**Oryctolagus cuniculus ACTN1 (Actinin alpha 1)**

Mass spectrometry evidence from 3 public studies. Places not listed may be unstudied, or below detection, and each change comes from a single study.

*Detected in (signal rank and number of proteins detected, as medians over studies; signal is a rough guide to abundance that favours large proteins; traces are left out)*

heart left ventricle  rank 130 of 4300 (1 study)

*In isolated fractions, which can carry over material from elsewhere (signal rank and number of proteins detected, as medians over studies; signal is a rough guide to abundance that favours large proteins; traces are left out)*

brain, extracellular vesicles  rank 26 of 1600 (1 study)

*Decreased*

6 weeks after Schistosoma japonicum infection vs before infection, in serum of New Zealand rabbits depleted of albumin and IgG: 5.8-fold (n=3, technical repeats)